Title: Chlorocebus sabaeus KPNA4, Importin subunit alpha [A0A0D9RIK2]

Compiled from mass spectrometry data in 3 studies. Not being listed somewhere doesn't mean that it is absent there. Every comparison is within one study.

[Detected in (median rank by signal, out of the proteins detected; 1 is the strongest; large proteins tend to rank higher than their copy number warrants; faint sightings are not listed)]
- COS-7 cells: rank 840 of 7900 (1 study)
- Vero E6 cells (Chlorocebus sabaeus with Severe acute respiratory syndrome coronavirus 2): rank 2400 of 5200 (2 studies, 2000 to 2900)
- Vero E6 cells: rank 2400 of 5100 (2 studies, 1600 to 3200)